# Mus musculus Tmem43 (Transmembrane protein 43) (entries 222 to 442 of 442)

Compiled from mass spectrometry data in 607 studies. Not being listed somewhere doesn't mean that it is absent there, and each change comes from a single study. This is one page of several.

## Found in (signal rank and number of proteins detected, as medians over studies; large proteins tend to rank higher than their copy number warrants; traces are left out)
- hypothalamus	rank 2100 of 6300 (5 studies, 1900 to 3300)
- intestinal organoids	rank 2000 of 5300 (2 studies, 1500 to 2500)
- mIMCD-3 cells	rank 1900 of 4700 (1 study)
- anterior presomitic mesoderm	rank 2400 of 7500 (1 study)
- lymph node T cells	rank 2300 of 7000 (1 study)
- muscle satellite cells	rank 1400 of 2700 (1 study)
- cecal submucosal edema	rank 1300 of 2100 (1 study)
- bone marrow pro/pre-B cells	rank 1800 of 4200 (1 study)
- muscle-tendon junction	rank 1700 of 3400 (1 study)
- MPC3 cells	rank 1400 of 2500 (1 study)
- quadriceps muscle	rank 1900 of 4200 (2 studies, 1600 to 2200)
- NSC-34 cells	rank 2300 of 6300 (1 study)
- preMegE bone marrow progenitors	rank 1900 of 4200 (1 study)
- pluripotent stem cells	rank 2500 of 7000 (1 study)
- tibialis anterior muscle	rank 1500 of 2500 (2 studies, 1300 to 1700)
- Th2 cells	rank 2600 of 7200 (2 studies, 1400 to 3800)
- forebrain excitatory neurons	rank 2100 of 4700 (1 study)
- pancreatic cancer organoids	rank 2200 of 5100 (1 study)
- small intestine epithelium	rank 2000 of 4200 (2 studies, 1600 to 2400)
- primary hepatocytes	rank 2100 of 4900 (2 studies, 1200 to 3100)
- rectus femoris muscle	rank 1600 of 2700 (1 study)
- induced regulatory T cells	rank 1900 of 3800 (1 study)
- somites	rank 2700 of 7500 (1 study)
- embryo	rank 2300 of 5400 (2 studies, 1700 to 2800)
- spermatogonia	rank 2700 of 7300 (1 study)
- RAW264.7 cells (Mus musculus with Streptococcus suis)	rank 1700 of 2800 (1 study)
- heart	rank 2100 of 4500 (20 studies, middle half 1800 to 2500)
- kidney	rank 2400 of 5800 (18 studies, middle half 1900 to 2900)
- prostate	rank 1800 of 3100 (2 studies)
- posterior presomitic mesoderm	rank 2800 of 7400 (1 study)
- thalamus	rank 3000 of 8800 (1 study)
- embryonic stem cells	rank 2400 of 5300 (17 studies, middle half 1500 to 3000)
- mammary xenograft tumor (Homo sapiens with Mus musculus)	rank 3000 of 8100 (1 study)
- spinal cord	rank 2400 of 5300 (2 studies, 2100 to 2700)
- cortical GFP-negative cells	rank 2300 of 4700 (1 study)
- testis	rank 3000 of 7800 (4 studies, 1900 to 6000)
- brain	rank 2600 of 6000 (27 studies, middle half 2400 to 3200)
- brainstem	rank 2400 of 5000 (2 studies, 2100 to 2700)
- head	rank 2600 of 5800 (1 study)
- neural retina	rank 2700 of 6200 (2 studies, 2200 to 3200)
- KPK cells	rank 2100 of 3700 (1 study)
- kidney tubules	rank 2700 of 6100 (2 studies, 2500 to 2900)
- lung adenocarcinoma cells	rank 2600 of 5500 (1 study)
- neuroblastoma tumor	rank 3200 of 8200 (2 studies, 2400 to 3900)
- Th17 cells	rank 2400 of 4600 (2 studies, 2000 to 2800)
- BV-2 cells	rank 2800 of 6200 (3 studies, 2200 to 3700)
- hippocampus	rank 2700 of 5500 (21 studies, middle half 2000 to 2900)
- KP-1 cells	rank 2200 of 3600 (1 study)
- pancreatic ductal adenocarcinoma xenograft (Homo sapiens with Mus musculus)	rank 2000 of 2800 (1 study)
- retina	rank 2700 of 5400 (6 studies, 2300 to 3100)
- CGR8 cells	rank 2900 of 6000 (1 study)
- preCFU-E bone marrow progenitors	rank 2500 of 4400 (1 study)
- muscle	rank 2200 of 3500 (1 study)
- midbrain	rank 2700 of 5100 (1 study)
- T-cell blasts	rank 2400 of 4100 (1 study)
- blastocyst	rank 2700 of 5100 (2 studies, 2300 to 3100)
- cerebral cortex	rank 3100 of 6600 (9 studies, middle half 2000 to 4000)
- liver	rank 2900 of 5700 (44 studies, middle half 2600 to 3300)
- ML-1 cells	rank 3300 of 7000 (1 study)
- MH22a cells	rank 3100 of 6300 (1 study)
- cultured hippocampal neurons	rank 2600 of 4400 (1 study)
- striatum	rank 3100 of 6100 (6 studies, 1700 to 4600)
- iKras PDAC cells	rank 2900 of 5100 (1 study)
- prefrontal cortex	rank 3000 of 5600 (4 studies, 2900 to 3900)
- sublingual gland	rank 2600 of 3900 (1 study)
- activated splenocytes	rank 3000 of 5000 (1 study)
- gastruloids	rank 3100 of 5000 (1 study)
- round spermatids	rank 4000 of 7000 (1 study)

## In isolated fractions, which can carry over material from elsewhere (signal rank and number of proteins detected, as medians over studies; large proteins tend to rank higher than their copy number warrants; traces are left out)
- adipocytes, extracellular vesicles	rank 14 of 1800 (1 study)
- lung, extracellular vesicles	rank 110 of 2600 (1 study)
- tail tendon, soluble fraction	rank 120 of 2600 (1 study)
- C2C12 cells, nucleus	rank 210 of 5800 (1 study)
- bone marrow, membranes	rank 280 of 8500 (1 study)
- testis, extracellular vesicles	rank 77 of 500 (1 study)
- urinary bladder, integral membranes	rank 180 of 1800 (1 study)
- J774 macrophages, light membranes	rank 240 of 3100 (1 study)
- mesothelial cells, membranes	rank 360 of 6000 (1 study)
- GT1-7 cells, light organelle pellet	rank 280 of 3500 (1 study)
- tail tendon, high salt/SDS extract	rank 160 of 1100 (1 study)
- lung, integral membranes	rank 220 of 2200 (1 study)
- bone marrow-derived macrophages, phagosomes	rank 220 of 2100 (1 study)
- embryonic fibroblasts, membranes	rank 300 of 3700 (1 study)
- neocortex, polysomes	rank 230 of 2000 (1 study)
- small intestinal epithelial cells, membranes	rank 430 of 6400 (1 study)
- gonadal white adipocytes, culture medium	rank 460 of 6900 (1 study)
- B16-F10 cells, protein aggregates	rank 210 of 1400 (1 study)
- hepatic stellate cells, membranes	rank 370 of 3900 (1 study)
- GT1-7 cells, mitochondria	rank 380 of 3400 (1 study)
- spleen, integral membranes	rank 310 of 2200 (1 study)
- skeletal muscle, integral membranes	rank 250 of 1100 (1 study)
- brain and spinal cord, myelin	rank 570 of 4400 (1 study)
- neocortex, 80S ribosomes	rank 440 of 2200 (1 study)
- T-cell blasts, exosomes	rank 540 of 3500 (1 study)
- lung, nuclear extract	rank 860 of 7400 (1 study)
- brain microvessels, microvascular fragments	rank 960 of 9100 (1 study)
- primary myoblasts, cytoplasm	rank 640 of 3800 (1 study)
- intestine, integral membranes	rank 530 of 1900 (1 study)
- pluripotent stem cells, chromatin	rank 1000 of 5600 (1 study)
- heart, membranes	rank 970 of 4900 (1 study)
- RAW264.7 cells, phagosomes	rank 760 of 2800 (1 study)
- E0771 LM2 cells, plasma membrane	rank 870 of 3300 (1 study)
- pancreas, soluble fraction	rank 1100 of 4000 (1 study)
- C2C12 cells, cytoplasm	rank 1700 of 6900 (1 study)
- embryonic stem cells, nucleus	rank 1800 of 6700 (1 study)

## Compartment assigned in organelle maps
- endoplasmic reticulum	cortical neurons, primary neurons

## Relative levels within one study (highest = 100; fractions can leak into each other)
- left atrium 100, right atrium 96, right ventricle 24, left ventricle 7
- lung 100, thymus 38, spleen 28, kidney 18
- MII oocytes 100, late 1-cell embryo 90, late 2-cell embryo 85, 4-cell embryo 78, down to morula 39
- cultured microglia 100, microglia 47, BV-2 cells 15
- gonadal adipose tissue 100, subcutaneous white adipose tissue 82, lung 44, stomach 24, down to liver 5
- paw skin 100, sciatic nerve 41, dorsal root ganglion 21, dorsal spinal cord 10
- fractions of neural stem cells: whole 100, nucleus 46, cytosol 17
- fractions of 4T1 cells: motile vesicles 100, 2800 g pellet 50, blebbisomes 37, large extracellular vesicles 17, down to small extracellular vesicles 2

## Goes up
- LmnaG609G/G609G progeria (Mmp13+/+) vs wild type — aortic arch of 10-week-old mice (formalin-fixed, paraffin-embedded) — 1.6× (n=5)
- quizartinib (24 h) vs untreated — mouse Ba/F3 cells expressing FLT3-ITD with the insertion in the juxtamembrane domain — 1.5× (n=4)
- sorafenib vs DMSO — C2C12 mouse myotubes — 2× (n=3)
- CD3/CD28 activation for 48 h vs non-stimulated, empty vector — primary CD4+ T cells from mice transduced with an empty vector — 1.5× (n=4)
- epithelial Dhps deletion vs floxed control, both infected with Citrobacter rodentium — isolated colonic epithelial cells of mice — 1.9× (n=3)
- C. rodentium-attached vs non-attached cells, wild-type infection at 6 dpi — EpCAM+ colonic epithelial cells sorted from distal colon of C57BL/6 mice — 1.8× (n=3)
- C. rodentium-attached vs non-attached cells, CRM12 infection at 6 dpi — EpCAM+ colonic epithelial cells sorted from distal colon of C57BL/6 mice — 1.6× (n=3)
- lysolecithin lesion at 7 dpi vs no injection — corpus callosum of mice — 1.8× (n=4)
- lysolecithin lesion at 14 dpi vs no injection — corpus callosum of mice — 1.6× (n=5)
- CYLD-deficient vs wild-type, day 3 of reprogramming — mouse embryonic fibroblasts and early iPSC colonies during reprogramming with Yamanaka factors — 1.9× (n=3)
- 48 h vs 0 h — mouse embryonic stem cell-derived gastruloids — 1.8× (n=3)
- 96 h vs 0 h — mouse embryonic stem cell-derived gastruloids — 2× (n=3)
- 120 h vs 0 h — mouse embryonic stem cell-derived gastruloids — 2.2× (n=3)
- Bud23 knockout (Mck-Cre) vs Cre-negative littermate control — hearts of 26-day-old Bud23 fl/fl mice — 1.8× (n=3)
- heterozygous Chchd10 mutant knock-in vs wild type — heart tissue of mice — 1.5× (n=4)
- AAV wild-type Rbm20 vs PBS, in wild-type mice — hearts of mice — 1.4× (n=4)
- Rbm20-R636Q homozygous (DCM) vs wild type, both given PBS — hearts of mice — 1.3× (n=4)
- Rbm20 R636Q knock-in vs wild type — NP-40 soluble fraction of left ventricles of 14-17 week old mice — 1.3× (n=6)
- hypoxia (10% O2) 48 h vs normoxia — mouse HL-1 cardiomyocyte cells — 1.9× (n=3)
- day 4 neutrophils vs day 0 progenitors, control cells — neutrophils differentiated from mouse Hoxb8 cells for 4 days vs mouse Hoxb8 cell-derived progenitors, before differentiation — 2.8× (n=3)
- unilateral ureteral obstruction vs sham operation — kidney of adult mice — 44× (n=5)
- sepsis-associated acute kidney injury vs sepsis without kidney injury, both 24 h after LPS — kidney of adult male C57BL/6 mice — 1.5× (n=6)
- ischemia-reperfusion injury vs sham, both on control diet — kidney of male mice — 1.8× (n=3)
- ischemia-reperfusion injury vs sham, both on methionine-deprived diet — kidney of male mice — 1.7× (n=3)
- Pkd1nl/nl vs wild type — extracted fraction of kidneys from mice — 3.7× (n=4)
- liver-specific Uox knockout vs control — kidney of mice with hepatocyte-specific Uox deletion and control mice — 1.8× (n=6)
- CDAHFD vs regular chow — liver of mice — 1.7× (n=6)
- CCl4 vs olive oil control — liver of male C57BL/6 mice — 1.4× (n=3)
- hepatocyte GR knockout vs GFP control, unfed at zeitgeber time 12 — liver of adult Nr3c1 fl/fl mice — 1.8× (n=6)
- hepatocyte Tsc1 knockout vs wild type — livers of adult female mice after 24 h fasting — 1.3× (n=4)
- hepatocyte Tsc1 knockout with RagA GTP vs wild type — livers of adult female mice after 24 h fasting — 2× (n=4)
- advanced NASH (fibrotic) vs normal — liver of mice — 2.2× (n=8)
- hepatocyte-specific Atg7 knockout vs control — cytoplasmic fraction of livers from 3-month-old C57BL/6 mice — 12×
- hepatocyte Atg7 knockout with p62 S351A vs control — cytoplasmic fraction of livers from 3-month-old C57BL/6 mice — 7.9×
- hepatocyte Atg7 knockout with p62 T352A vs control — cytoplasmic fraction of livers from 3-month-old C57BL/6 mice — 5.2×
- fast food-mimicking diet vs low-fat diet, both at 22 °C for 24 weeks — liver of adult male mice — 1.6× (n=6)
- IgE and IL-33 vs untreated — cultured primary mouse mast cells — 1.5× (n=4)
- IgE, IL-4 and IL-33 vs untreated — cultured primary mouse mast cells — 1.5× (n=4)
- day 21 vs day 7 of osteogenic differentiation — matrix vesicles isolated from extracellular matrix of MC3T3-E1 mouse osteoblast cultures — 1.9× (n=3)
- osmotic stress (sucrose 450 mosm/L, 24 h) vs control medium, both mock transfected — mouse embryonic fibroblast (MEF) cells — 2× (n=5)
- osmotic stress (sucrose 450 mosm/L, 24 h) vs control medium, both Bpgm knockdown — mouse embryonic fibroblast (MEF) cells — 1.8× (n=5)
- 24 h 2D culture of primary hepatocytes vs whole liver — primary hepatocytes isolated from liver of adult male C57BL/6NTac mice and 2D-cultured vs liver of adult male C57BL/6NTac mice — quantified only in Cultured 24 h (n=8)
- ERK inhibitor (24 h) vs DMSO — primary myoblasts isolated from mouse gastrocnemius muscle and expanded in culture — 1.7× (n=3)
- homozygous R349P desmin knock-in vs wild type, type I fibers — laser-microdissected type I fibers of soleus and tibialis anterior muscle from mice — quantified only in HOM type I (n=3)
- zygotene vs leptotene spermatocytes — sorted male germ cells from mouse testis — 1.5× (n=3)
- hypoxia vs normoxia, wild type — murine T cells — 1.7× (n=4)
- human aromatase overexpression (AROM+) vs wild type — testis of 11-month-old male mice — 2.1× (n=3)
- Mov10l1 conditional knockout vs littermate control — testes of adult mice — 1.6× (n=5)

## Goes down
- activated vs naive — primary B cells from mouse lymph nodes — 1.6× (n=3)
- LPS and IL-4 (24 h) vs naive — CD19+ B cells sorted from lymph nodes of adult C57BL/6 mice — 1.7× (n=3)
- TLR9 ligand added vs none, in wild-type B cells stimulated with anti-IgM and anti-CD40 — splenic CD23+ B cells from mice, purified and stimulated in vitro — 1.4× (n=4)
- TLR9 ligand added vs none, in Rock1 knockout B cells stimulated with anti-IgM and anti-CD40 — splenic CD23+ B cells from mice, purified and stimulated in vitro — 1.4× (n=4)
- anti-CD40 + IL-4 (40 h) vs naive — B cells purified from lymph nodes of adult C57BL/6 mice — 3.1× (n=3)
- anti-IgM (40 h) vs naive — B cells purified from lymph nodes of adult C57BL/6 mice — 2.5× (n=3)
- anti-IgM + anti-CD40 (40 h) vs naive — B cells purified from lymph nodes of adult C57BL/6 mice — 3.5× (n=3)
- anti-IgM + anti-CD40 + IL-4 (40 h) vs naive — B cells purified from lymph nodes of adult C57BL/6 mice — 4.1× (n=3)
- anti-IgM + IL-4 (40 h) vs naive — B cells purified from lymph nodes of adult C57BL/6 mice — 4.6× (n=3)
- 4 weeks vs 1 week of age — brain of C57BL/6J mice — 1.8× (n=9)
- CD3/CD28 stimulation for 48 h vs not stimulated, Foxk1 knockout — CD8+ T cells from wild-type mice — 4× (n=4)
- day 3 vs day 0 of reprogramming, wild-type — mouse embryonic fibroblasts and early iPSC colonies during reprogramming with Yamanaka factors — 1.8× (n=3)
- day 3 vs day 0 of reprogramming, CYLD-deficient — mouse embryonic fibroblasts and early iPSC colonies during reprogramming with Yamanaka factors — 1.5× (n=3)
- 48 h of epiblast-like cell induction vs untreated — mouse embryonic stem cells (E14TG2a) differentiated towards epiblast-like cells — 1.5× (n=4)
- 72 h of epiblast-like cell induction vs untreated — mouse embryonic stem cells (E14TG2a) differentiated towards epiblast-like cells — 1.7× (n=4)
- serum/LIF steady state vs 2iL ground state — mouse E14Tg2a embryonic stem cells — 3.5× (n=3)
- epiblast-like stem cells (72 h) vs 2iL ground state — mouse E14Tg2a embryonic stem cells — 2.2× (n=3)
- 2iL to serum/LIF for 3 days vs 2iL — mouse E14Tg2a embryonic stem cells — 2.3× (n=3)
- 2iL to serum/LIF for 7 days vs 2iL — mouse E14Tg2a embryonic stem cells — 1.7× (n=3)
- 8 weeks high-fat diet vs 8 weeks regular chow — epididymal visceral white adipose tissue of mice — 2.3× (n=5)
- 4 weeks high-fat diet then 4 weeks chow vs 8 weeks regular chow — epididymal visceral white adipose tissue of mice — 1.7× (n=5)
- Kdm5b knockout pool vs wild type, both with 50 mM ethanol for 24 h — immortalized adult-derived mouse microglial (IMG) cells — 1.5× (n=3)
- LPS (6 h) vs untreated — immortalized mouse macrophages (wild type) — 1.6× (n=3)
- LPS (24 h) vs untreated, in MARCKS knockout cells — immortalized mouse macrophages with CRISPR MARCKS knockout — 1.5× (n=3)
- wild-type Citrobacter rodentium infection vs uninfected — intestinal epithelial cells isolated from the colon of mice — 1.4× (n=2)
- differentiated enterocyte-like state (Wnt inhibition with IWP-2) vs crypt-like state (Wnt stimulation with CHIR99021) — mini-gut organoids grown from mouse Lgr5+ intestinal stem cells in Matrigel — 3× (n=3)
- differentiated (Wnt inhibition, IWP-2) vs crypt-like (Wnt stimulation, CHIR99021) — mini-gut organoids grown in Matrigel from mouse Lgr5+ intestinal stem cells — 3.1× (n=3)
- 4 weeks vs 1 week of age — kidney of C57BL/6J mice — 1.8× (n=10)
- p62 T352A knock-in vs p62 wild type, both with hepatocyte Atg7 knockout — cytoplasmic fraction of livers from 3-month-old C57BL/6 mice — 2.3×
- low arginine vs normal arginine medium, both with DMSO — mouse MBEC4 brain microvascular endothelial cells — 1.5× (n=3)
- 24 h activation with anti-CD3/CD28 vs resting, young mice — naive CD4+ T cells purified from spleens of mice — 2.2× (n=3)
- cycloheximide vs control — mouse NIH/3T3 fibroblasts — 1.6× (n=4)
- activated (CD11a-positive) vs control (CD11a-negative) CD4+ T cells, in wild-type mice — flow-sorted splenic CD4+ T cells from Plasmodium chabaudi-infected mice at day 6 of infection — 1.7× (n=3)
- cold (5 °C) vs thermoneutral (30 °C), 3 weeks — subcutaneous white adipose tissue of male C57BL/6J mice — 1.8× (n=5)
- smooth muscle-specific LRP1 knockout vs wild type — superior mesenteric artery of 14-week-old mice — 3.7× (n=4)

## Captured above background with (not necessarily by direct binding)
- doxycycline-induced V2 complementation vs no doxycycline — BiCAP GFP-trap pull-downs of FAM134B1-Venus fragment complexes from C2C12 myotubes — 2.9× (n=4)
- FAM134B1/FAM134B2 complex pull-down vs uninduced control — BiCAP GFP-trap pull-downs of FAM134B1-Venus fragment complexes from C2C12 myotubes — 6.1× (n=4)
- TurboID pull-down vs general negative control — TurboID streptavidin pull-downs from mouse embryonic fibroblast cells — 3.4× (n=5)
- B2 SINE 5' fragment RNA pull-down vs biotin-only pull-down — sciatic nerve axoplasm of mice, pulled down with biotinylated RNA — 3.6× (n=3)
- B2 SINE 3' fragment RNA pull-down vs biotin-only pull-down — sciatic nerve axoplasm of mice, pulled down with biotinylated RNA — 2.9× (n=3)

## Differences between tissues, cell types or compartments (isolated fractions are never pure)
- MoVes vs small EVs — extracellular vesicles from mouse 4T1 breast cancer cells — 59× higher (n=3)
- MoVes vs large EVs — extracellular vesicles from mouse 4T1 breast cancer cells — 5.2× higher (n=3)
- brain capillary fraction vs whole brain lysate — Mus musculus — 3× higher (n=4)
- isolated brain endothelial cells vs full brain tissue — Mus musculus — 4.7× higher (n=4)
- dorsal spinal cord vs dorsal root ganglia — Mus musculus — 2× lower (n=6)
- BFP-positive vs reporter-negative cells — FACS-sorted cells from mouse embryonic stem cell-derived gastruloids — 1.8× lower (n=3)
- kidney vs liver, ZT4 — Mus musculus nuclear extract — 1.9× higher (n=3)
- kidney vs liver, ZT10 — Mus musculus nuclear extract — 1.9× higher (n=3)
- left atrium vs left ventricle — heart tissue of mice — 11× higher (n=3)
- lung vs kidney — Mus musculus — 4.8× higher (n=3)
- lung vs liver, ZT7 — Mus musculus nuclear extract — 8.8× higher (n=3)
- lung vs liver, ZT10 — Mus musculus nuclear extract — 9.6× higher (n=3)
- nucleus vs whole cell input — mouse neural stem cells — 2× lower (n=4)
- nucleus vs cytosol — mouse neural stem cells — 2.6× higher (n=4)
- preCFU-E vs preMegE, both wild type — Mus musculus — 1.7× lower (n=3)
- right atrium vs right ventricle — heart tissue of mice — 4× higher (n=3)
- TIS vs parental cell lysate — Mus musculus T-cell blasts — 4.3× higher (n=3)
- exosomes vs parental cell lysate — Mus musculus T-cell blasts — 21× higher (n=3)
- tendon vs central muscle — soleus muscle of mice, dissected into parts — 30× higher (n=4)
- tendon vs muscle-tendon junction — soleus muscle of mice, dissected into parts — 8.4× higher (n=4)